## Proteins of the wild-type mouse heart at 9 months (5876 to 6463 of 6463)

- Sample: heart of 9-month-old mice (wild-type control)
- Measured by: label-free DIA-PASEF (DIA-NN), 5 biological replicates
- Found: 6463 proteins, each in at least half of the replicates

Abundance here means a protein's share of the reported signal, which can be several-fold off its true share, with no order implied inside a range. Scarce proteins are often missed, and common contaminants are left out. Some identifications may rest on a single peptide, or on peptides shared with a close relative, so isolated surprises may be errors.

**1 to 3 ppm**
symbol,name
1700025G04Rik,Proliferation-inducing protein 13
2410004B18Rik,RIKEN cDNA 2410004B18 gene
A430005L14Rik,RIKEN cDNA A430005L14 gene
Abca16,"ATP-binding cassette, sub-family A member 16"
Abcd4,Lysosomal cobalamin transporter ABCD4
Abi2,Abl interactor 2
Abi3bp,ABI family member 3 binding protein
Abl2,Tyrosine-protein kinase ABL2
Ache,Acetylcholinesterase
Actr3b,Actin-related protein 3B
Adamtsl4,ADAMTS-like protein 4
Ag2,Uncharacterized protein C11orf96 homolog
Ahcyl2,Putative adenosylhomocysteinase 3
Ahdc1,Transcription factor Gibbin
Airim,AFG2-interacting ribosome maturation factor
Alg14,UDP-N-acetylglucosamine transferase subunit ALG14
Ankmy2,Ankyrin repeat and MYND domain-containing protein 2
Ankrd40,Ankyrin repeat domain-containing protein 40
Ano1,Anoctamin-1
Ap4b1,AP-4 complex subunit beta-1
Aph1a,Gamma-secretase subunit APH-1A
Aqp4,Aquaporin-4
Arap2,"Arf-GAP with Rho-GAP domain, ANK repeat and PH domain-containing protein 2"
Arfip2,Arfaptin-2
Arhgef26,Rho guanine nucleotide exchange factor 26
Arl15,ADP-ribosylation factor-like protein 15
Armc6,Armadillo repeat-containing protein 6
Armh3,Armadillo-like helical domain-containing protein 3
Asdurf,Asnsd1 upstream reading frame
Atf2,Cyclic AMP-dependent transcription factor ATF-2
Atf7ip,Activating transcription factor 7-interacting protein 1
Atg13,Autophagy-related protein 13
Atp2c1,Calcium-transporting ATPase type 2C member 1
Atp6v0a2,V-type proton ATPase 116 kDa subunit a 2
Atpsckmt,ATP synthase subunit C lysine N-methyltransferase
B3glct,"Beta-1,3-glucosyltransferase"
Bacc1,BPTF-associated chromatin complex component 1
Bbln,Bublin coiled-coil protein
Bfar,Bifunctional apoptosis regulator
Bmpr2,Bone morphogenetic protein receptor type-2
Brd7,Bromodomain-containing protein 7
C1qb,Complement C1q subcomponent subunit B
C5ar1,C5a anaphylatoxin chemotactic receptor 1
C6EQG6,ASL1/Ifi205 fusion protein
Cabyr,Calcium-binding tyrosine phosphorylation-regulated protein
Cadm4,Cell adhesion molecule 4
Cant1,Soluble calcium-activated nucleotidase 1
Card6,"Caspase recruitment domain family, member 6"
Casc3,Protein CASC3
Castor2,Cytosolic arginine sensor for mTORC1 subunit 2
Ccdc12,Coiled-coil domain-containing protein 12
Ccdc9b,Coiled-coil domain-containing protein 9B
Ccnt1,Cyclin-T1
Ccnyl1,Cyclin-Y-like protein 1
Cd55,"Complement decay-accelerating factor, GPI-anchored"
Cd59a,CD59A glycoprotein
Cdan1,Codanin-1
Cdc26,Anaphase-promoting complex subunit CDC26
Cdc42bpg,Serine/threonine-protein kinase MRCK gamma
Cdk12,Cyclin-dependent kinase 12
Cdk14,Cyclin-dependent kinase 14
Cdk7,Cyclin-dependent kinase 7
Cebpb,CCAAT/enhancer-binding protein beta
Cep131,Centrosomal protein of 131 kDa
Cep68,Centrosomal protein of 68 kDa
Chchd5,Coiled-coil-helix-coiled-coil-helix domain-containing protein 5
Chm,Rab proteins geranylgeranyltransferase component A 1
Clptm1l,Lipid scramblase CLPTM1L
Cmtm6,CKLF-like MARVEL transmembrane domain-containing protein 6
Colec11,Collectin-11
Crbn,Protein cereblon
Crybg2,Crystallin beta-gamma domain containing 2
Ctse,Cathepsin E
Cyp4a31,"Cytochrome P450, family 4, subfamily a, polypeptide 31"
Dalrd3,DALR anticodon-binding domain-containing protein 3
Dapk3,Death-associated protein kinase 3
Dbh,Dopamine beta-hydroxylase
Dctn5,Dynactin subunit 5
Dcun1d5,DCN1-like protein 5
Dennd5a,DENN domain-containing protein 5A
Dhx32,Putative pre-mRNA-splicing factor ATP-dependent RNA helicase DHX32
Dlc1,Rho GTPase-activating protein 7
Dnajb5,DnaJ homolog subfamily B member 5
Dnajc17,DnaJ homolog subfamily C member 17
Dnmbp,Dynamin-binding protein
Dph5,Diphthine methyl ester synthase
Dusp22,Dual specificity protein phosphatase 22
Dvl2,Segment polarity protein dishevelled homolog DVL-2
Dvl3,Segment polarity protein dishevelled homolog DVL-3
Dynlt1,Dynein light chain Tctex-type 1
Eif4e2,Eukaryotic translation initiation factor 4E type 2
Eif4ebp2,Eukaryotic translation initiation factor 4E-binding protein 2
Elovl5,Very long chain fatty acid elongase 5
Elp6,Elongator complex protein 6
Enpp5,Ectonucleotide pyrophosphatase/phosphodiesterase family member 5
Enpp6,Glycerophosphocholine cholinephosphodiesterase ENPP6
Epha4,Ephrin type-A receptor 4
Ermap,Erythroid membrane-associated protein
Esrra,Steroid hormone receptor ERR1
Etfbkmt,Electron transfer flavoprotein beta subunit lysine methyltransferase
Evi5l,Ecotropic viral integration site 5 like
F13b,Coagulation factor XIII B chain
Fam120b,Constitutive coactivator of peroxisome proliferator-activated receptor gamma
Fam151b,Protein FAM151B
Fam210b,"Protein FAM210B, mitochondrial"
Fam234b,Protein FAM234B
Far1,Fatty acyl-CoA reductase 1
Fat1,FAT atypical cadherin 1
Fbxl20,F-box/LRR-repeat protein 20
Fbxo30,F-box only protein 30
Fbxo42,F-box only protein 42
Fem1aa,Protein fem-1 homolog A-A
Fer,Tyrosine-protein kinase Fer
Fgd4,"FYVE, RhoGEF and PH domain-containing protein 4"
Fgd5,Fgd5 protein
Fgd6,"FYVE, RhoGEF and PH domain-containing protein 6"
Fignl1,Fidgetin-like protein 1
Fuom,Fucose mutarotase
Fut11,GDP-fucose protein O-fucosyltransferase 4
Gas6,Growth arrest-specific protein 6
Ghdc,GH3 domain-containing protein
Glmn,Glomulin
Glyctk,Glycerate kinase
Gm10364,glyceraldehyde-3-phosphate dehydrogenase (phosphorylating)
Gm12250,Interferon-gamma-inducible GTPase 10
Gm27029,Alanyl-tRNA editing protein Aarsd1
Golm2,Protein GOLM2
Golt1b,Vesicle transport protein GOT1B
Gp9,Platelet glycoprotein IX
Gpatch11,G patch domain-containing protein 11
Gpc6,Glypican-6
Gpn1,GPN-loop GTPase 1
Gpx8,Probable glutathione peroxidase 8
Grm7,Metabotropic glutamate receptor 7
Grpel2,"GrpE protein homolog 2, mitochondrial"
Grwd1,Glutamate-rich WD repeat-containing protein 1
Gtf2e2,General transcription factor IIE subunit 2
Gtpbp2,GTP-binding protein 2
H2bu2,H2B.U histone 2
Haghl,Hydroxyacylglutathione hydrolase-like protein
Hdac7,Histone deacetylase 7
Hemk1,MTRF1L release factor glutamine methyltransferase
Herc2,E3 ubiquitin-protein ligase HERC2
Hlcs,Biotin--protein ligase
Hmgn2,Non-histone chromosomal protein HMG-17
Hmgn3,High mobility group nucleosome-binding domain-containing protein 3
Hmgxb4,High mobility group protein 2-like 1
Hpgd,15-hydroxyprostaglandin dehydrogenase [NAD(+)]
Htra1,Serine protease HTRA1
Icoslg,ICOS ligand
Ier3ip1,Immediate early response 3-interacting protein 1
Ifitm2,Interferon-induced transmembrane protein 2
Ift88,Intraflagellar transport protein 88 homolog
Iftap,Intraflagellar transport-associated protein
Igh-VJ558,Ig heavy chain V region 108A
Ighg,Ighg protein
Ighv1-62-1,Immunoglobulin heavy variable 1-62-1
Ighv1-76,Immunoglobulin heavy variable 1-76
Ighv14-3,Immunoglobulin heavy variable V14-3
Ighv5-12,Immunoglobulin heavy variable 5-12
Igkv14-100,Immunoglobulin kappa chain variable 14-100
Igkv19-93,Immunoglobulin kappa chain variable 19-93
Igkv2-109,Immunoglobulin kappa variable 2-109
Igkv3-4,Immunoglobulin kappa variable 3-4
Igkv4-63,Immunoglobulin kappa variable 4-63
Igkv5-43,Immunoglobulin kappa chain variable 5-43
Iigp1b,LOC435565 protein
Ikbip,Inhibitor of nuclear factor kappa-B kinase-interacting protein
Il10rb,Interleukin-10 receptor subunit beta
Ints14,Integrator complex subunit 14
Irgm2,Immunity-related GTPase family M protein 2
Isg20,Interferon-stimulated gene 20 kDa protein
Jmjd7,Bifunctional peptidase and (3S)-lysyl hydroxylase Jmjd7
Jmy,Junction-mediating and -regulatory protein
Katnb1,Katanin p80 WD40 repeat-containing subunit B1
Kcnj12,ATP-sensitive inward rectifier potassium channel 12
Kifc3,Kinesin-like protein KIFC3
Klhl22,Kelch-like protein 22
Klhl9,Kelch-like protein 9
Knl1,Outer kinetochore KNL1 complex subunit KNL1
Kptn,KICSTOR complex protein kaptin
Ldaf1,Lipid droplet assembly factor 1
Ldlrap1,Low density lipoprotein receptor adapter protein 1
Lpcat1,Lysophosphatidylcholine acyltransferase 1
Lrrc14,Leucine-rich repeat-containing protein 14
Lrrc14b,Leucine-rich repeat-containing protein 14B
Lrrc2,Leucine-rich repeat-containing protein 2
Ltv1,Protein LTV1 homolog
Ly6c2,Lymphocyte antigen 6C2
Lypd8l,EP1
Lyst,Lysosomal-trafficking regulator
Lyz2,Lysozyme C-2
Madd,MAP kinase-activating death domain protein
Man2a2,Alpha-mannosidase 2x
Map3k4,Mitogen-activated protein kinase kinase kinase 4
Map4k2,Mitogen-activated protein kinase kinase kinase kinase 2
Map4k3,Mitogen-activated protein kinase kinase kinase kinase 3
Mapkapk5,MAP kinase-activated protein kinase 5
Masp1,Mannan-binding lectin serine protease 1
Mb21d2,Nucleotidyltransferase MB21D2
Mboat2,Membrane-bound glycerophospholipid O-acyltransferase 2
Mea1,Male-enhanced antigen 1
Med24,Mediator of RNA polymerase II transcription subunit 24
Med26,Mediator of RNA polymerase II transcription subunit 26
Med30,Mediator of RNA polymerase II transcription subunit 30
Meis1,Homeobox protein Meis1
Meox1/Meox2,Homeobox protein MOX-1
Mfsd3,Major facilitator superfamily domain-containing protein 3
Mgme1,Mitochondrial genome maintenance exonuclease 1
Mgrn1,E3 ubiquitin-protein ligase MGRN1
Micall2,MICAL-like protein 2
Mief1,Mitochondrial dynamics protein MID51
Morf4l1,Mortality factor 4-like protein 1
Morf4l2,Mortality factor 4-like protein 2
Mrfap1,MORF4 family-associated protein 1
Mrps12,Small ribosomal subunit protein uS12m
Msh5,MutS protein homolog 5
Mst1,Hepatocyte growth factor-like protein
Mta3,Metastasis-associated protein MTA3
Mtx3,Metaxin
Mup18/Mup6/Mup11,Major urinary protein 18
Mustn1,Musculoskeletal embryonic nuclear protein 1
Myl10,"Myosin, light chain 10, regulatory"
Myo5b,Unconventional myosin-Vb
Naa38,"N-alpha-acetyltransferase 38, NatC auxiliary subunit"
Narf,Nuclear prelamin A recognition factor
Nav2,Neuron navigator 2
Ndfip1,NEDD4 family-interacting protein 1
Nefl,Neurofilament light polypeptide
Nf1,Neurofibromin
Nfatc2,"Nuclear factor of activated T-cells, cytoplasmic 2"
Nfkbib,NF-kappa-B inhibitor beta
Nfyb,Nuclear transcription factor Y subunit beta
Nhlrc1,E3 ubiquitin-protein ligase NHLRC1
Nip7,60S ribosome subunit biogenesis protein NIP7 homolog
Nop53,Ribosome biogenesis protein NOP53
Nosip,Nitric oxide synthase-interacting protein
Nova2,RNA-binding protein Nova-2
Npr2,Atrial natriuretic peptide receptor 2
Nrbp2,Nuclear receptor-binding protein 2
Nsmaf,Protein FAN
Ntn1,Netrin-1
Nubp1,Cytosolic Fe-S cluster assembly factor NUBP1
Nucks1,Nuclear ubiquitous casein and cyclin-dependent kinase substrate 1
Nudt18,8-oxo-dGDP phosphatase NUDT18
Numbl,Numb-like protein
Ogfod1,Prolyl 3-hydroxylase OGFOD1
Ogfod2,2-oxoglutarate and iron-dependent oxygenase domain-containing protein 2
Ogfrl1,Opioid growth factor receptor-like protein 1
Or10a3,Olfactory receptor
Orm2,Alpha-1-acid glycoprotein 2
Osbp2,Oxysterol-binding protein 2
Osbpl6,Oxysterol-binding protein-related protein 6
Ovca2,Esterase OVCA2
P03977,Ig kappa chain V-III region 50S10.1
P3h1,Prolyl 3-hydroxylase 1
Pals1,Protein PALS1
Patl1,Protein PAT1 homolog 1
Pcmtd2,Protein-L-isoaspartate O-methyltransferase domain-containing protein 2
Pdcd2,Programmed cell death protein 2
Pdgfra,Platelet-derived growth factor receptor alpha
Pdlim2,PDZ and LIM domain protein 2
Pex2,Peroxisome biogenesis factor 2
Pick1,PRKCA-binding protein
Pid1,"PTB-containing, cubilin and LRP1-interacting protein"
Pik3ip1,Phosphoinositide-3-kinase-interacting protein 1
Pipox,Peroxisomal sarcosine oxidase
Plxdc1,Plexin domain-containing protein 1
Plxnd1,Plexin-D1
Pmm1,Phosphomannomutase 1
Pmvk,Phosphomevalonate kinase
Pno1,RNA-binding protein PNO1
Pnp2,Purine nucleoside phosphorylase
Pogz,Pogo transposable element with ZNF domain
Polg,DNA polymerase subunit gamma-1
Ppm1e,Protein phosphatase 1E
Ppm1h,Protein phosphatase 1H
Ppp1r9a,"Protein phosphatase 1, regulatory subunit 9A"
Procr,Endothelial protein C receptor
Prpf18,Pre-mRNA-splicing factor 18
Prr14,Proline-rich protein 14
Psmg4,Proteasome assembly chaperone 4
Ptpn21,Tyrosine-protein phosphatase non-receptor type 21
Ptpn3,Tyrosine-protein phosphatase non-receptor type 3
Ptrh1,Probable peptidyl-tRNA hydrolase
Pttg1,Securin
Purg,Purine-rich element-binding protein gamma
Pxk,PX domain-containing protein kinase-like protein
Q80X32,UPF0461 protein C5orf24 homolog
Q9CWS5,Globin domain-containing protein
Q9CWU4,UPF0690 protein C1orf52 homolog
Q9D9H8,Mitochondrial protein C2orf69 homolog
Qsox2,Sulfhydryl oxidase 2
R3hcc1,R3H and coiled-coil domain-containing protein 1
Rab28,Ras-related protein Rab-28
Rap2a,Ras-related protein Rap-2a
Rap2b,Ras-related protein Rap-2b
Rasd1,Dexamethasone-induced Ras-related protein 1
Rasgrf1,Ras-specific guanine nucleotide-releasing factor 1
Rbp7,Retinoid-binding protein 7
Rbsn,Rabenosyn-5
Rcbtb2,RCC1 and BTB domain-containing protein 2
Rem1,GTP-binding protein REM 1
Retreg2,Reticulophagy regulator 2
Rfc1,Replication factor C subunit 1
Rgsl1,RGS domain-containing protein
Rnf11,RING finger protein 11
Rnf2,E3 ubiquitin-protein ligase RING2
Rrm2b,Ribonucleoside-diphosphate reductase subunit M2 B
Rrp1,Ribosomal RNA processing protein 1 homolog A
Rrp15,RRP15-like protein
Rsc1a1,Regulatory solute carrier protein family 1 member 1
Rusc1,AP-4 complex accessory subunit RUSC1
Sat2,Thialysine N-epsilon-acetyltransferase
Scaf1,"Splicing factor, arginine/serine-rich 19"
Scaf4,SR-related and CTD-associated factor 4
Sec11c,Signal peptidase complex catalytic subunit SEC11C
Sec61g,Protein transport protein Sec61 subunit gamma
Selenoh,Selenoprotein H
Sema4d,Semaphorin-4D
Senp7,Sentrin-specific protease 7
Senp8,Sentrin-specific protease 8
Sfr1,Swi5-dependent recombination DNA repair protein 1 homolog
Sh3pxd2b,SH3 and PX domain-containing protein 2B
Shld2,Shieldin complex subunit 2
Sidt2,SID1 transmembrane family member 2
Sipa1l2,Signal-induced proliferation-associated 1-like protein 2
Slc11a2,Natural resistance-associated macrophage protein 2
Slc12a6,Solute carrier family 12 member 6
Slc12a9,Solute carrier family 12 member 9
Slc35b2,Adenosine 3'-phospho 5'-phosphosulfate transporter 1
Slc41a3,Solute carrier family 41 member 3
Slc4a2,Anion exchange protein 2
Slc66a3,Solute carrier family 66 member 3
Slco2b1,Solute carrier organic anion transporter family member 2B1
Slco3a1,Solute carrier organic anion transporter family member 3A1
Slp,Sex-limited protein
Smap,Small acidic protein
Smarcad1,SWI/SNF-related matrix-associated actin-dependent regulator of chromatin subfamily A containing DEAD/H box 1
Smarcal1,SWI/SNF-related matrix-associated actin-dependent regulator of chromatin subfamily A-like protein 1
Smg5,Nonsense-mediated mRNA decay factor SMG5
Smg9,Nonsense-mediated mRNA decay factor SMG9
Smim14,Small integral membrane protein 14
Smim15,Small integral membrane protein 15
Snap91,Clathrin coat assembly protein AP180
Snrnp27,U4/U6.U5 small nuclear ribonucleoprotein 27 kDa protein
Snrpc,U1 small nuclear ribonucleoprotein C
Snx30,Sorting nexin-30
Srek1,Splicing regulatory glutamine/lysine-rich protein 1
Srp19,Signal recognition particle 19 kDa protein
Srpk3,SRSF protein kinase 3
Ssbp3,Single-stranded DNA-binding protein 3
Ssr3,Translocon-associated protein subunit gamma
Stap2,Signal-transducing adaptor protein 2
Stard13,StAR-related lipid transfer protein 13
Stard5,StAR-related lipid transfer protein 5
Stk11,Serine/threonine-protein kinase STK11
Stmn2,Stathmin-2
Stxbp6,Syntaxin-binding protein 6
Sugp2,SURP and G-patch domain-containing protein 2
Syngr3,Synaptogyrin-3
Tango6,Transport and Golgi organization protein 6 homolog
Tatdn3,TatD DNase domain containing 3
Tbc1d20,TBC1 domain family member 20
Tbc1d23,TBC1 domain family member 23
Tbc1d32,Protein broad-minded
Tcaf2,TRPM8 channel-associated factor 2
Tcf12,Transcription factor 12
Tcp11l1,T-complex protein 11-like protein 1
Tdrkh,Tudor and KH domain-containing protein
Tgfbr3,Transforming growth factor beta receptor type 3
Tiam1,Rho guanine nucleotide exchange factor TIAM1
Timm17a,Mitochondrial import inner membrane translocase subunit Tim17-A
Tmbim1,Protein lifeguard 3
Tmem120a,Transmembrane protein 120A
Tmem123,Porimin
Tmem129,E3 ubiquitin-protein ligase TM129
Tmem147,BOS complex subunit TMEM147
Tmem161b,Transmembrane protein 161B
Tmem243,"Transmembrane protein 243, mitochondrial"
Tmem59,Transmembrane protein 59
Tmem87b,Transmembrane protein 87B
Tor3a,Torsin-3A
Tpcn1,Two pore calcium channel protein 1
Traf2,TNF receptor-associated factor 2
Tsc22d2,TSC22 domain family protein 2
Tspan14,Tetraspanin-14
Tspan4,Tetraspanin-4
Tspan8,Tetraspanin-8
Ttc9c,Tetratricopeptide repeat protein 9C
Ttl,Tubulin--tyrosine ligase
Ttpal,Alpha-tocopherol transfer protein-like
Tubb2b,Tubulin beta-2B chain
Tubb4a,Tubulin beta-4A chain
Tulp3,Tubby-related protein 3
Tyk2,Non-receptor tyrosine-protein kinase TYK2
Ubac2,Ubiquitin-associated domain-containing protein 2
Ubap1,Ubiquitin-associated protein 1
Ubash3b,Ubiquitin-associated and SH3 domain-containing protein B
Ube2s,Ubiquitin-conjugating enzyme E2 S
Ubtd1,Ubiquitin domain-containing protein 1
Uck2,Uridine-cytidine kinase 2
Uevld,Ubiquitin-conjugating enzyme E2 variant 3
Usp32,Ubiquitin carboxyl-terminal hydrolase 32
Utp6,U3 small nucleolar RNA-associated protein 6 homolog
Vamp2,Vesicle-associated membrane protein 2
Vcpkmt,Protein N-lysine methyltransferase METTL21D
Vps37b,Vacuolar protein sorting-associated protein 37B
Wipf2,WAS/WASL-interacting protein family member 2
Wwp2,NEDD4-like E3 ubiquitin-protein ligase WWP2
Yae1d1,Essential protein Yae1 N-terminal domain-containing protein
Yrdc,Threonylcarbamoyl-AMP synthase
Zc3hc1,Zinc finger C3HC-type protein 1
Zfat,Zinc finger protein ZFAT
Zfp512b,Zinc finger protein 512B
Zfp748,Uncharacterized protein
Zfyve26,Zinc finger FYVE domain-containing protein 26
Zmynd11,Zinc finger MYND domain-containing protein 11
Znf143,Zinc finger protein 143
Znf598,E3 ubiquitin-protein ligase ZNF598
Zswim8,Zinc finger SWIM domain-containing protein 8

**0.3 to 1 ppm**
gene,description
2310022A10Rik,Uncharacterized protein C19orf47 homolog
2410002F23Rik,RIKEN cDNA 2410002F23 gene
Abcc10,ATP-binding cassette sub-family C member 10
Abra,Actin-binding Rho-activating protein
Adam9,Disintegrin and metalloproteinase domain-containing protein 9
Afap1,Actin filament-associated protein 1
Agtpbp1,Cytosolic carboxypeptidase 1
Agtr1a,Type-1 angiotensin II receptor A
Akap5,A-kinase anchor protein 5
Akt3,RAC-gamma serine/threonine-protein kinase
Albfm1,Albumin superfamily member 1
Ankrd13b,Uncharacterized protein
Anxa9,Annexin A9
Ap4s1,AP-4 complex subunit sigma-1
Ap5b1,AP-5 complex subunit beta-1
Apbb2,Amyloid beta precursor protein binding family B member 2
Arhgap29,Rho GTPase-activating protein 29
Ark2n,Protein ARK2N
Atg4a,Cysteine protease ATG4A
Bcl2l11,Bcl-2-like protein 11
Bin3,Bridging integrator 3
Bloc1s6,Biogenesis of lysosome-related organelles complex 1 subunit 6
Bltp1,Bridge-like lipid transfer protein family member 1
Cbll1,E3 ubiquitin-protein ligase Hakai
Ccnd2,G1/S-specific cyclin-D2
Ccser2,Serine-rich coiled-coil domain-containing protein 2
Cct6b,T-complex protein 1 subunit zeta-2
Cep20,Centrosomal protein 20
Cep97,Centrosomal protein of 97 kDa
Cfap210,Cilia- and flagella- associated protein 210
Cfhr2,Complement factor H-related 2
Cilp,Cartilage intermediate layer protein 1
Clcn4,H(+)/Cl(-) exchange transporter 4
Crls1,Cardiolipin synthase (CMP-forming)
Crybg1,Crystallin beta-gamma domain containing 1
Ctdnep1,CTD nuclear envelope phosphatase 1
Dennd6a,Protein DENND6A
Dnaaf1,Dynein axonemal assembly factor 1
Dnaaf2,Protein kintoun
Dok7,Protein Dok-7
Dolk,Dolichol kinase
Dpysl5,Dihydropyrimidinase-related protein 5
Dtx3,Probable E3 ubiquitin-protein ligase DTX3
Efcab2,Dynein regulatory complex protein 8
Ehmt2,Histone-lysine N-methyltransferase EHMT2
Exosc3,Exosome complex component RRP40
Extl2,Exostosin-like 2
Fam174a,Membrane protein FAM174A
Fam43a,Protein FAM43A
Fam76b,Protein FAM76B
Fbxl8,F-box/LRR-repeat protein 8
Fchsd2,F-BAR and double SH3 domains protein 2
Fem1b,Protein fem-1 homolog B
Fkbpl,FK506-binding protein-like
Flcn,Folliculin
Flt4,Vascular endothelial growth factor receptor 3
Fsd1l,FSD1-like protein
Gid4,Glucose-induced degradation protein 4 homolog
Gng7,Guanine nucleotide-binding protein G(I)/G(S)/G(O) subunit gamma-7
Gorasp1,Golgi reassembly-stacking protein 1
Gramd1b,Protein Aster-B
Grm1,Metabotropic glutamate receptor 1
Gskip,GSK3B-interacting protein
Gvin-ps5,Interferon-induced very large GTPase 1
Higd2a,HIG1 domain family member 2A
IGHV,Immunoglobulin heavy chain variable region
Ighv1-26,Immunoglobulin heavy variable 1-26
Ighv7-1,Immunoglobulin heavy variable 7-1
Igkv15-103,Immunoglobulin kappa chain variable 15-103
Igkv3-10,Immunoglobulin kappa variable 3-10
Igkv8-27,Immunoglobulin kappa chain variable 8-27
Il18bp,Interleukin-18-binding protein
Inip,SOSS complex subunit C
Ireb2,Iron-responsive element-binding protein 2
Jtb,Protein JTB
Kcnh2,Voltage-gated inwardly rectifying potassium channel KCNH2
Kcnj8,ATP-sensitive inward rectifier potassium channel 8
Krtcap2,Dolichyl-diphosphooligosaccharide--protein glycosyltransferase subunit KCP2
Llph,Protein LLP homolog
Maged2,Melanoma-associated antigen D1
Map2,Microtubule-associated protein 2
Med7,Mediator of RNA polymerase II transcription subunit 7
Mpped2,Metallophosphoesterase MPPED2
Mtfr1,Mitochondrial fission regulator 1
Mthfd2,"Bifunctional methylenetetrahydrofolate dehydrogenase/cyclohydrolase, mitochondrial"
Mxra7,Matrix-remodeling-associated protein 7
Myo3b,Myosin-IIIb
Naa80,N-alpha-acetyltransferase 80
Nefm,Neurofilament medium polypeptide
Nek3,Serine/threonine-protein kinase Nek3
Nrp2,Neuropilin-2
Orc4,Origin recognition complex subunit 4
Pacc1,Proton-activated chloride channel
Pank2,"Pantothenate kinase 2, mitochondrial"
Pcolce,Procollagen C-endopeptidase enhancer 1
Pde10a,"cAMP and cAMP-inhibited cGMP 3',5'-cyclic phosphodiesterase 10A"
Pdzd11,PDZ domain-containing protein 11
Pgk2,Phosphoglycerate kinase 2
Phf11,PHD finger protein 11
Plcd3,"1-phosphatidylinositol 4,5-bisphosphate phosphodiesterase delta-3"
Prg4,Proteoglycan 4
Prkd1,Serine/threonine-protein kinase D1
Ptcd1,"Pentatricopeptide repeat-containing protein 1, mitochondrial"
Ptprb,Receptor-type tyrosine-protein phosphatase beta
Q8K3G7,
Rab2b,Ras-related protein Rab-2B
Rbpj,Recombining binding protein suppressor of hairless
Rfxap,Regulatory factor X-associated protein
Rhbdd2,Rhomboid domain-containing protein 2
Robo4,Roundabout homolog 4
Rsbn1l,Round spermatid basic protein 1-like
Rxrg,Retinoic acid receptor RXR-gamma
Scamp5,Secretory carrier-associated membrane protein 5
Scn4a,Sodium channel protein type 4 subunit alpha
Setd6,N-lysine methyltransferase SETD6
Sft2d2,Vesicle transport protein SFT2B
Sfxn4,Sideroflexin-4
Shb,SH2 domain-containing adapter protein B
Slc25a28,Mitoferrin-2
Slc2a8,"Solute carrier family 2, facilitated glucose transporter member 8"
Slc30a5,Proton-coupled zinc antiporter SLC30A5
Slc30a6,Zinc transporter 6
Slc39a10,Zinc transporter ZIP10
Snx24,Sorting nexin-24
Sorcs2,VPS10 domain-containing receptor SorCS2
Sptlc1,Serine palmitoyltransferase 1
Stk17b,Serine/threonine-protein kinase 17B
Syde1,Rho GTPase-activating protein SYDE1
Syt1,Synaptotagmin-1
Szt2,KICSTOR complex protein SZT2
Taf10,Transcription initiation factor TFIID subunit 10
Taf11,Transcription initiation factor TFIID subunit 11
Tbc1d7,TBC1 domain family member 7
Tbx20,T-box transcription factor TBX20
Tdrd6,Tudor domain-containing protein 6
Tfdp1,Transcription factor Dp-1
Them7,Novel Thioesterase superfamily domain and Saposin A-type domain containing protein (0610012H03Rik)
Tjap1,Tight junction-associated protein 1
Tmem165,Putative divalent cation/proton antiporter TMEM165
Tmem234,Transmembrane protein 234
Tmem259,Membralin
Tmem50a,Transmembrane protein 50A
Tsen15,tRNA-splicing endonuclease subunit Sen15
Ttc32,Tetratricopeptide repeat protein 32
Twnk,Twinkle mtDNA helicase
Ube2v1,Ubiquitin-conjugating enzyme E2 variant 1
Umad1,UMAP1-MVP12 associated (UMA) domain containing 1
Ushbp1,Harmonin-binding protein USHBP1
Usp38,Ubiquitin carboxyl-terminal hydrolase 38
Utp11,Probable U3 small nucleolar RNA-associated protein 11
Vkorc1,Vitamin K epoxide reductase complex subunit 1
Wdr47,WD repeat-containing protein 47
Wwc2,Protein WWC2
Xaf1,XIAP-associated factor 1
Zc2hc1a,Zinc finger C2HC domain-containing protein 1A
Znf22,Zinc finger protein 22
Znf652,Zinc finger protein 652

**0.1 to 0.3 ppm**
gene name,protein name
Aldh1a3,Retinaldehyde dehydrogenase 3
Atf7,Cyclic AMP-dependent transcription factor ATF-7
Cmtm8,CKLF-like MARVEL transmembrane domain-containing protein 8
Herc3,Hect domain and RLD 3
Kcnk3,Potassium channel subfamily K member 3
Pld2,Phospholipase D2
Ppp1r13b,Apoptosis-stimulating of p53 protein 1
Slc36a1,Proton-coupled amino acid transporter 1
Trim35,E3 ubiquitin-protein ligase TRIM35
Zcrb1,Zinc finger CCHC-type and RNA-binding motif-containing protein 1